## Macrophage migration inhibitory factor (MIF), Salmo salar

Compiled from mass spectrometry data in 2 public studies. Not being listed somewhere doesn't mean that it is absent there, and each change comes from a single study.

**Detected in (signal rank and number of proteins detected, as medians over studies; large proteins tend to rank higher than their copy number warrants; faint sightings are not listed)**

* foodcrust; #53 of 190 (1 study)
* pituitary gland; #850 of 9400 (1 study)
* telencephalon; #1100 of 9700 (1 study)
* cerebellum; #1200 of 9300 (1 study)
* optic tectum; #1400 of 9400 (1 study)
* medulla oblongata; #1500 of 9100 (1 study)